## MLF3, Protein MLF3 in Saccharomyces cerevisiae

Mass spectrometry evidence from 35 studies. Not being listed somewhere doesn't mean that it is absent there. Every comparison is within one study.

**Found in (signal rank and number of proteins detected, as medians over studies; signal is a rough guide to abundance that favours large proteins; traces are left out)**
* cultured cells [no. 2000 of 3800 (28 studies, middle half 1600 to 2300)]

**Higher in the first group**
* Hsf1 depletion with Msn2/Msn4 deletion vs wild type, at 37 °C for 60 min — Saccharomyces cerevisiae cells — 3-fold (n=3)
* 30 min recovery vs YPE growth, wild type — Saccharomyces cerevisiae cells — 2.4-fold (n=3)
* 2 h recovery vs YPE growth, wild type — Saccharomyces cerevisiae cells — 2.8-fold (n=3)
* antimycin A vs no antimycin A, 1 h glucose starvation — haploid Saccharomyces cerevisiae cells grown in SCD medium — 2.9-fold (n=4)
* antimycin A vs no antimycin A, 20 h glucose starvation — haploid Saccharomyces cerevisiae cells grown in SCD medium — 5.7-fold (n=4)

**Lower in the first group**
* 2 h glycerol at 37°C vs glucose, wild type — Saccharomyces cerevisiae BY4741 cells — 17-fold (n=4)
* ethanol vs glucose as carbon source, wild type — Saccharomyces cerevisiae cells — quantified only in WT glucose (n=4)
* glucose starvation in SC medium for 1 h vs exponential growth in glucose medium — haploid Saccharomyces cerevisiae cells grown in SCD medium — 3-fold (n=4)
* glucose starvation in SC medium for 20 h vs exponential growth in glucose medium — haploid Saccharomyces cerevisiae cells grown in SCD medium — 4.6-fold (n=4)
* prior heat shock vs no heat shock, 1 h glucose starvation — haploid Saccharomyces cerevisiae cells grown in SCD medium — 1.6-fold (n=4)
* prior heat shock vs no heat shock, 1 h glucose starvation with antimycin A — haploid Saccharomyces cerevisiae cells grown in SCD medium — 1.6-fold (n=4)

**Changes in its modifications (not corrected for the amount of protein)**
* S11 phosphorylation (P32047): 8 days of starvation vs exponential growth, both untreated — Saccharomyces cerevisiae cells grown in SD medium — 12-fold lower (n=3)
* S11 phosphorylation (P32047): nitrogen starvation vs exponential growth, wild type — Saccharomyces cerevisiae wild-type cells grown in synthetic dextrose complete medium — 1.6-fold lower (n=6)
* S11 phosphorylation (P32047): starvation vs exponential growth — Saccharomyces cerevisiae BY4741 cells — 3.5-fold lower (n=2)
* S14 phosphorylation (P32047): PKA inhibitor vs untreated, in exponential growth — Saccharomyces cerevisiae cells grown in SD medium — 3.4-fold higher (n=3)
* S14 phosphorylation (P32047): 8 days of starvation vs exponential growth, both untreated — Saccharomyces cerevisiae cells grown in SD medium — 6.7-fold lower (n=3)
* S14 phosphorylation (P32047): nitrogen starvation vs exponential growth, wild type — Saccharomyces cerevisiae wild-type cells grown in synthetic dextrose complete medium — 2.8-fold lower (n=6)
* S14 phosphorylation (P32047): starvation vs exponential growth — Saccharomyces cerevisiae BY4741 cells — 2.1-fold lower (n=2)
* S171 phosphorylation (P32047): nocodazole mitotic arrest (90 min) vs early S-phase (30 min) after release from G1 — W303 Saccharomyces cerevisiae cells synchronized in G1 with alpha factor and released — 1.8-fold higher (n=3)
* S171 phosphorylation (P32047): 8 days of starvation vs exponential growth, both untreated — Saccharomyces cerevisiae cells grown in SD medium — 16-fold lower (n=3)
* S171 phosphorylation (P32047): nitrogen starvation vs exponential growth, wild type — Saccharomyces cerevisiae wild-type cells grown in synthetic dextrose complete medium — 1.7-fold lower (n=6)
* S171 phosphorylation (P32047): starvation vs exponential growth — Saccharomyces cerevisiae BY4741 cells — 6-fold lower (n=2)
* S179 phosphorylation (P32047): 8 days of starvation vs exponential growth, both untreated — Saccharomyces cerevisiae cells grown in SD medium — quantified only in exponential untreated (n=3)
* S183 phosphorylation (P32047): 8 days of starvation vs exponential growth, both untreated — Saccharomyces cerevisiae cells grown in SD medium — quantified only in exponential untreated (n=3)
* S183 phosphorylation (P32047): nitrogen starvation vs exponential growth, wild type — Saccharomyces cerevisiae wild-type cells grown in synthetic dextrose complete medium — 2.2-fold higher (n=6)
* S189 phosphorylation (P32047): 8 days of starvation vs exponential growth, both untreated — Saccharomyces cerevisiae cells grown in SD medium — quantified only in exponential untreated (n=3)
* S189 phosphorylation (P32047): heat shock vs exponential growth, both untreated — Saccharomyces cerevisiae cells grown in SD medium — 2.2-fold lower (n=3)
* S189 phosphorylation (P32047): nitrogen starvation vs exponential growth, wild type — Saccharomyces cerevisiae wild-type cells grown in synthetic dextrose complete medium — 1.6-fold lower (n=6)
* S193 phosphorylation (P32047): nitrogen starvation vs exponential growth, wild type — Saccharomyces cerevisiae wild-type cells grown in synthetic dextrose complete medium — 2-fold lower (n=6)
* S228 phosphorylation (P32047): nitrogen starvation vs exponential growth, wild type — Saccharomyces cerevisiae wild-type cells grown in synthetic dextrose complete medium — 2.5-fold lower (n=6)
* S228 phosphorylation (P32047): starvation vs exponential growth — Saccharomyces cerevisiae BY4741 cells — 2.6-fold lower (n=2)
* S247 phosphorylation (P32047): nitrogen starvation vs exponential growth, wild type — Saccharomyces cerevisiae wild-type cells grown in synthetic dextrose complete medium — 2.3-fold lower (n=6)
* S257 phosphorylation (P32047): nitrogen starvation vs exponential growth, wild type — Saccharomyces cerevisiae wild-type cells grown in synthetic dextrose complete medium — 3.5-fold lower (n=6)
* S257 phosphorylation (P32047): starvation vs exponential growth — Saccharomyces cerevisiae BY4741 cells — 3.4-fold lower (n=2)
* S265 phosphorylation (P32047): starvation vs exponential growth — Saccharomyces cerevisiae BY4741 cells — quantified only in Exponential (n=2)
* S293 phosphorylation (P32047): 8 days of starvation vs exponential growth, both untreated — Saccharomyces cerevisiae cells grown in SD medium — quantified only in exponential untreated (n=3)
* S293 phosphorylation (P32047): heat shock vs exponential growth, both untreated — Saccharomyces cerevisiae cells grown in SD medium — 2-fold lower (n=3)
* S293 phosphorylation (P32047): nitrogen starvation vs exponential growth, wild type — Saccharomyces cerevisiae wild-type cells grown in synthetic dextrose complete medium — 2.3-fold lower (n=6)
* S293 phosphorylation (P32047): starvation vs exponential growth — Saccharomyces cerevisiae BY4741 cells — quantified only in Exponential (n=2)
* S297 phosphorylation (P32047): 8 days of starvation vs exponential growth, both untreated — Saccharomyces cerevisiae cells grown in SD medium — quantified only in exponential untreated (n=3)
* S297 phosphorylation (P32047): heat shock vs exponential growth, both untreated — Saccharomyces cerevisiae cells grown in SD medium — 2.5-fold lower (n=3)
* S297 phosphorylation (P32047): starvation vs exponential growth — Saccharomyces cerevisiae BY4741 cells — quantified only in Exponential (n=2)
* S301 phosphorylation (P32047): nitrogen starvation vs exponential growth, wild type — Saccharomyces cerevisiae wild-type cells grown in synthetic dextrose complete medium — 4.7-fold higher (n=6)
* S306 phosphorylation (P32047): rim15 deletion vs wild type, both treated with rapamycin for 1 h — Saccharomyces cerevisiae cells grown in synthetic dextrose complete medium — 8.6-fold lower (n=3)
* S306 phosphorylation (P32047): rapamycin for 1 h vs untreated, in npr1 deletion cells — Saccharomyces cerevisiae cells grown in synthetic dextrose complete medium — 1.9-fold higher (n=3)
* S306 phosphorylation (P32047): nitrogen starvation vs exponential growth, wild type — Saccharomyces cerevisiae wild-type cells grown in synthetic dextrose complete medium — 2.5-fold lower (n=6)
* S320 phosphorylation (P32047): 8 days of starvation vs exponential growth, both untreated — Saccharomyces cerevisiae cells grown in SD medium — 5.3-fold lower (n=3)
* S320 phosphorylation (P32047): heat shock vs exponential growth, both untreated — Saccharomyces cerevisiae cells grown in SD medium — 2.4-fold lower (n=3)
* S320 phosphorylation (P32047): nitrogen starvation vs exponential growth, wild type — Saccharomyces cerevisiae wild-type cells grown in synthetic dextrose complete medium — 3.2-fold lower (n=6)
* S321 phosphorylation (P32047): 8 days of starvation vs exponential growth, both untreated — Saccharomyces cerevisiae cells grown in SD medium — 9.7-fold lower (n=3)
* S321 phosphorylation (P32047): nitrogen starvation vs exponential growth, wild type — Saccharomyces cerevisiae wild-type cells grown in synthetic dextrose complete medium — 2.7-fold lower (n=6)
* S322 phosphorylation (P32047): rapamycin for 1 h vs untreated, in npr1 deletion cells — Saccharomyces cerevisiae cells grown in synthetic dextrose complete medium — 1.6-fold lower (n=3)
* S322 phosphorylation (P32047): PKA inhibitor vs untreated, in exponential growth — Saccharomyces cerevisiae cells grown in SD medium — 1.9-fold higher (n=3)
* S322 phosphorylation (P32047): 8 days of starvation vs exponential growth, both untreated — Saccharomyces cerevisiae cells grown in SD medium — 6.1-fold lower (n=3)
* S322 phosphorylation (P32047): heat shock vs exponential growth, both untreated — Saccharomyces cerevisiae cells grown in SD medium — 3.6-fold lower (n=3)
* S322 phosphorylation (P32047): nitrogen starvation vs exponential growth, wild type — Saccharomyces cerevisiae wild-type cells grown in synthetic dextrose complete medium — 1.6-fold lower (n=6)
* S322 phosphorylation (P32047): starvation vs exponential growth — Saccharomyces cerevisiae BY4741 cells — 4.2-fold lower (n=2)
* S36 phosphorylation (P32047): nitrogen starvation vs exponential growth, wild type — Saccharomyces cerevisiae wild-type cells grown in synthetic dextrose complete medium — 1.7-fold lower (n=6)
* S381 phosphorylation (P32047): starvation vs exponential growth — Saccharomyces cerevisiae BY4741 cells — 3.4-fold lower (n=2)
* S411 phosphorylation (P32047): nitrogen starvation vs exponential growth, wild type — Saccharomyces cerevisiae wild-type cells grown in synthetic dextrose complete medium — 3.8-fold lower (n=6)
* S415 phosphorylation (P32047): nitrogen starvation vs exponential growth, wild type — Saccharomyces cerevisiae wild-type cells grown in synthetic dextrose complete medium — 4.4-fold lower (n=6)
* S439 phosphorylation (P32047): PKA inhibitor vs untreated, in exponential growth — Saccharomyces cerevisiae cells grown in SD medium — 2.2-fold higher (n=3)
* S48 phosphorylation (P32047): starvation vs exponential growth — Saccharomyces cerevisiae BY4741 cells — 13-fold lower (n=2)
* S74 phosphorylation (P32047): heat shock vs exponential growth, both untreated — Saccharomyces cerevisiae cells grown in SD medium — quantified only in exponential untreated (n=3)
* S74 phosphorylation (P32047): starvation vs exponential growth — Saccharomyces cerevisiae BY4741 cells — 8.3-fold lower (n=2)
* T169 phosphorylation (P32047): nitrogen starvation vs exponential growth, wild type — Saccharomyces cerevisiae wild-type cells grown in synthetic dextrose complete medium — 3.2-fold lower (n=6)
* T244 phosphorylation (P32047): nitrogen starvation vs exponential growth, wild type — Saccharomyces cerevisiae wild-type cells grown in synthetic dextrose complete medium — 3.9-fold lower (n=6)
* T292 phosphorylation (P32047): nitrogen starvation vs exponential growth, wild type — Saccharomyces cerevisiae wild-type cells grown in synthetic dextrose complete medium — 1.6-fold lower (n=6)
* T87 phosphorylation (P32047): rim15 deletion vs wild type, both treated with rapamycin for 1 h — Saccharomyces cerevisiae cells grown in synthetic dextrose complete medium — 2.2-fold lower (n=3)
* Y295 phosphorylation (P32047): nitrogen starvation vs exponential growth, wild type — Saccharomyces cerevisiae wild-type cells grown in synthetic dextrose complete medium — 2.1-fold higher (n=6)